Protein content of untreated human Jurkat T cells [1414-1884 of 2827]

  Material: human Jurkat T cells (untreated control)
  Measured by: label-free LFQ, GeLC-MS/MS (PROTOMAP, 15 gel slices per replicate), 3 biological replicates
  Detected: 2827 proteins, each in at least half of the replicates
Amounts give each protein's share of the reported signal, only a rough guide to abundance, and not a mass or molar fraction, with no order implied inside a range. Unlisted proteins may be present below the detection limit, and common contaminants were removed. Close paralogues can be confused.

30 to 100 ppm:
  ACTR1B
  ADAR
  ADH5
  AGK
  AGPS
  AIFM1
  AK3
  ALAD
  ALDH18A1
  AMD1
  ANAPC16
  ANXA11
  ANXA2/ANXA2P2
  AP2A1
  APEH
  APMAP
  ARCN1
  ARGLU1
  ARHGAP1
  ARHGEF1
  ARHGEF2
  ARL1
  ARL6IP5
  ARL8B
  ATAD3A
  ATG3
  ATL3
  ATP6V1B2
  BAG6
  BAZ1B
  BCAT2
  BNIP1
  BYSL
  C1D
  C1orf50
  C2orf49
  CA8
  CAD
  CALU
  CAMK4
  CAPN1
  CASP2
  CASP6
  CAT
  CCDC134
  CCDC25
  CD2
  CD47
  CDC5L
  CDCA8
  CDK9
  CELF2
  CETN3
  CFAP298
  CHCHD6
  CHERP
  CHMP1B
  CHMP2A
  CHORDC1
  CHP1
  CHRAC1
  CIAO1
  CIAPIN1
  CKAP5
  CLTB
  CNP
  COPB2
  COPG1
  COPS2
  COX20
  CPNE1
  CPSF7
  CRK
  CSDE1
  CSK
  CTNNBL1
  DAP3
  DBNL
  DCAF7
  DCPS
  DCTN1
  DCUN1D5
  DCXR
  DDOST
  DDX1
  DDX46
  DDX6
  DECR1
  DFFA
  DHRS4
  DHX30
  DLAT
  DLD
  DLST
  DNAJA3
  DNAJC7
  DNM2
  DNMT1
  DOCK2
  DOHH
  DRG1
  DUSP12
  DYNC1I2
  EDC4
  EIF2B2
  EIF4A2
  EIF4E2
  EIF4G2
  ELMO1
  EMC3
  EPHX2
  ERLIN1
  ESYT1
  ETF1
  ETHE1
  EXOSC2
  EXOSC3
  EXOSC7
  FADD
  FAH
  FAHD2A/FAHD2B
  FAM120A
  FAM3C
  FAM50A/FAM50B
  FARSB
  FASN
  FERMT3
  FIP1L1
  FKBP11
  FNBP1
  FUBP3
  GADD45GIP1
  GALNT2
  GDI1
  GFUS
  GID8
  GIGYF2
  GIMAP1
  GLS
  GLUL
  GMPR2
  GNAI3
  GOLPH3
  GPS1
  GRWD1
  GSPT1
  GSS
  GTF2E2
  HADHA
  HADHB
  HAX1
  HDGFL2
  HDHD2
  HDLBP
  HINT3
  HLA-B
  HNRNPH2
  HNRNPUL2
  HRAS
  HSD17B12
  HSPBP1
  IGF2BP1
  IGF2R
  IKZF2
  IMPA1
  IPO4
  IPO7
  ISCU
  ITGB1
  IWS1
  KIF5B
  KPNA3
  KPNA4
  KTN1
  LAMP1
  LDAH
  LETM1
  LIG1
  LMAN1
  LONP1
  LPXN
  LRRC20
  LRRC47
  LRRFIP1
  LTA4H
  LUC7L
  LYAR
  LYPLAL1
  MACROD1
  MAP2K1
  MAX
  MBD3
  ME2
  MED4
  METAP1
  MOB3A
  MORF4L1
  MORF4L2
  MRGBP
  MRPL1
  MRPL18
  MRPL4
  MRPL46
  MRPL47
  MRPL9
  MRPS11
  MRPS12
  MRPS18A
  MRPS22
  MRPS35
  MTA2
  MTDH
  MTHFD1L
  MTREX
  MVD
  MYBBP1A
  MYO18A
  MYO1G
  NAGK
  NANS
  NAPG
  NARS1
  NCAPD2
  NCBP1
  NDUFA10
  NDUFA9
  NFYA
  NIFK
  NIPSNAP3A
  NIT1
  NOLC1
  NPLOC4
  NQO2
  NSDHL
  NUBP1
  NUCB2
  NUP133
  NUP153
  NUP37
  NUP43
  NUP50
  NUP54
  NUP58
  OAT
  PABPC4
  PARVG
  PCM1
  PDCD6IP
  PDS5A
  PEF1
  PEPD
  PEX19
  PGM1
  PGM2
  PGP
  PLGRKT
  PLIN3
  PMPCA
  PNO1
  PNPO
  POLDIP2
  POP7
  PPIE
  PPM1A
  PPP1R11
  PPP2CB
  PPP2R1B
  PPP2R5D
  PPP5C
  PRKRA
  PRMT5
  PRPF31
  PRPF6
  PRPSAP1
  PRR3
  PRRC1
  PRRC2C
  PSIP1
  PSMB10
  PSMD5
  PSME3IP1
  PSMG1
  PURA
  PYCR1
  RAB22A/RAB31
  RAB2B
  RAB5B
  RAB8A
  RABGGTB
  RAD23A
  RANBP2
  RANBP3
  RANGAP1
  RAP2C
  RBM7
  RCC1
  RCC2
  RCN2
  RIF1
  RMDN1
  RNF7
  RPN2
  RPRD1A
  RTF2
  RUNX1
  SART1
  SART3
  SATB1
  SCAF4
  SCCPDH
  SDCBP
  SEC11C
  SELENOF
  SEPHS1
  SERPINB8
  SFT2D3
  SKA1
  SLC25A11
  SLX9
  SMARCA5
  SMARCB1
  SMARCE1
  SMC1A
  SMC3
  SMC4
  SNRNP200
  SNW1
  SNX1
  SNX5
  SPAG7
  SPC25
  SPR
  SRA1
  SRP72
  SRRM2
  SSRP1
  STK26
  STK39
  STX7
  SUCLA2
  SUCLG2
  SUPT16H
  TACO1
  TAF10
  TCERG1
  TCOF1
  THEM6
  THEMIS
  THOC2
  THOC3
  THOC6
  THUMPD1
  TIA1
  TIAL1
  TIMM17A
  TIMM44
  TIMM50
  TLE5
  TMCO1
  TMED7
  TMEM126A
  TMOD3
  TOMM34
  TOR1AIP1
  TPP2
  TRAPPC1
  TRAPPC4
  TSG101
  TXLNG
  TXNDC9
  TXNRD1
  UBA2
  UBAP2L
  UBE2E1
  UBE2O
  UBE2R2
  UBFD1
  UBQLN1
  UBTF
  UGGT1
  UHRF1
  UNC119B
  USO1
  USP11
  USP5
  VMA12
  VMA22
  VPS4B
  XPO5
  XRN2
  YLPM1
  YTHDF2
  ZC3H15
  ZC3H18
  ZGPAT
  ZNF207
  ZNF22
  ZNF326
  ZNF428
  ZRANB2
  ZWINT

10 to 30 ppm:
  ACAA1
  ACADVL
  APBB1IP
  ATG4B
  BABAM1
  CD1E
  CLINT1
  CORO7
  CUTC
  DDX24
  DYNC1LI1
  ECI2
  FAF2
  GALK1
  GFPT1
  GORASP2
  GPN3
  GRSF1
  HCCS
  HCLS1
  HIBADH
  HIBCH
  HMBS
  IARS2
  IGBP1
  ITGA4
  KIF11
  KPNA1
  LSS
  MIS12
  MRE11
  MRPL44
  MRPS27
  MT1X/MT2A/MT1G/…
  MYL6B
  NDUFS1
  NPEPPS
  NT5DC1
  NUDT16L1
  NUP210
  OVCA2
  PACSIN2
  PHF6
  PPAT
  PRCC
  PRPF38A
  PRPF4
  PRPF8
  PSMD3
  RAB4B
  RB1
  RBM12
  RBM17
  RMI2
  RNF126
  RNF40
  RPL22L1
  SPIN1/SPIN3
  STX8
  TACC3
  TMEM43
  TNPO2
  TOP1
  TRIP13
  UBQLN2
  USE1
  USP47
  VARS1
  XPOT
  ZC3H4